Lipids in blood plasma of untrained obese adults (Homo sapiens), positive-mode lipidomics

Plasma was taken from obese adults at the first visit of a mild-intensity exercise training study, before training began. Lipids were profiled by reversed-phase liquid chromatography–mass spectrometry in positive ion mode.

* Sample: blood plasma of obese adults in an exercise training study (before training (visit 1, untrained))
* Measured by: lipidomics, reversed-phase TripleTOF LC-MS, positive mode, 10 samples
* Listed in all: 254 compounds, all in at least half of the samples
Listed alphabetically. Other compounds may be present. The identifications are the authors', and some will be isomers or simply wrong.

* CE 16:0
* CE 16:1
* CE 17:1
* CE 18:0
* CE 18:1
* CE 18:2
* CE 18:3
* CE 20:1
* CE 20:2
* CE 20:3
* CE 20:4
* CE 20:5
* CE 22:4
* CE 22:5
* CE 22:6
* DG 30:0
* DG 30:1
* DG 31:0
* DG 32:0
* DG 32:1
* DG 32:2
* DG 33:0
* DG 33:1
* DG 33:2
* DG 34:0
* DG 34:2
* DG 34:3
* DG 34:4
* DG 35:0
* DG 35:1
* DG 35:2
* DG 36:0
* DG 36:1
* DG 36:2
* DG 36:3
* DG 36:4
* DG 36:5
* DG 38:1
* DG 38:2
* DG 38:3
* DG 38:4
* DG 38:5
* DG 38:6
* DG 40:5
* DG 40:6
* DG 40:7
* LPC 14:0
* LPC 15:0
* LPC 16:0
* LPC 16:1
* LPC 17:1
* LPC 18:0
* LPC 18:1
* LPC 18:2
* LPC 18:3
* LPC 19:0
* LPC 20:0
* LPC 20:1
* LPC 20:2
* LPC 20:3
* LPC 20:4
* LPC 20:5
* LPC 22:0
* LPC 22:4
* LPC 22:5
* LPC 22:6
* LPC 24:0
* LPC 24:1
* LPC P-18:0
* LPE 18:1
* LPE 18:2
* LPE 18:3
* LPE 20:4
* LPE 22:5
* LPE 22:6
* MG 16:0
* MG 18:1
* MG 18:2
* PC 28:1
* PC 30:0
* PC 31:0
* PC 32:3
* PC 33:3
* PC 34:2
* PC 34:4
* PC 34:5
* PC 35:0
* PC 35:3
* PC 35:4
* PC 35:5
* PC 36:0
* PC 36:4
* PC 36:6
* PC 36:7
* PC 37:6
* PC 37:7
* PC 38:1
* PC 38:8
* PC 38:9
* PC 39:3
* PC 39:4
* PC 39:5
* PC 39:6
* PC 39:7
* PC 40:1
* PC 40:2
* PC 40:9
* PC 41:4
* PC 42:10
* PC 42:2
* PC 42:4
* PC 42:5
* PC 42:6
* PC 42:7
* PC 42:8
* PC 42:9
* PC 44:4
* PC P-34:1
* PC P-36:3
* PC P-38:0
* PC P-38:3
* PC P-40:3
* PC P-42:4
* PC P-44:4
* PE 36:2
* PE 36:6
* PE P-34:2
* PE P-36:2
* SM 28:1
* SM 30:0
* SM 30:1
* SM 31:1
* SM 32:0
* SM 32:1
* SM 32:2
* SM 33:0
* SM 33:1
* SM 33:2
* SM 34:1
* SM 34:2
* SM 35:0
* SM 35:2
* SM 36:0
* SM 36:1
* SM 36:2
* SM 37:0
* SM 37:1
* SM 37:2
* SM 38:0
* SM 38:1
* SM 38:2
* SM 38:4
* SM 39:1
* SM 39:2
* SM 40:0
* SM 40:1
* SM 40:2
* SM 41:1
* SM 41:2
* SM 41:4
* SM 42:1
* SM 42:2
* SM 42:4
* SM 43:1
* SM 43:2
* SM 43:4
* SM 44:1
* SM 44:2
* TG 40:0
* TG 40:1
* TG 42:0
* TG 42:1
* TG 42:2
* TG 44:1
* TG 44:2
* TG 46:0
* TG 46:1
* TG 46:2
* TG 46:3
* TG 48:0
* TG 48:1
* TG 48:2
* TG 48:3
* TG 49:0
* TG 49:1
* TG 49:2
* TG 49:3
* TG 50:0
* TG 50:1
* TG 50:2
* TG 50:3
* TG 50:4
* TG 50:5
* TG 51:1
* TG 51:2
* TG 51:3
* TG 51:4
* TG 52:0
* TG 52:1
* TG 52:2
* TG 52:3
* TG 52:4
* TG 52:5
* TG 52:6
* TG 52:7
* TG 53:0
* TG 53:1
* TG 53:2
* TG 53:3
* TG 53:4
* TG 53:5
* TG 53:6
* TG 54:0
* TG 54:1
* TG 54:2
* TG 54:3
* TG 54:4
* TG 54:5
* TG 54:6
* TG 54:7
* TG 54:8
* TG 55:0
* TG 55:1
* TG 55:2
* TG 55:3
* TG 55:4
* TG 55:5
* TG 55:6
* TG 55:7
* TG 56:0
* TG 56:1
* TG 56:2
* TG 56:3
* TG 56:4
* TG 56:5
* TG 56:6
* TG 56:7
* TG 56:8
* TG 56:9
* TG 57:6
* TG 58:0
* TG 58:1
* TG 58:10
* TG 58:11
* TG 58:2
* TG 58:3
* TG 58:5
* TG 58:6
* TG 58:7
* TG 58:8
* TG 58:9
* TG 60:6
* TG 60:8
* TG 60:9

The species are typical of circulating lipoproteins: cholesteryl esters, triacylglycerols, sphingomyelins and lysophosphatidylcholines. Phosphatidylcholines with very high summed unsaturation, such as PC 40:9 or PC 42:10, are uncertain assignments.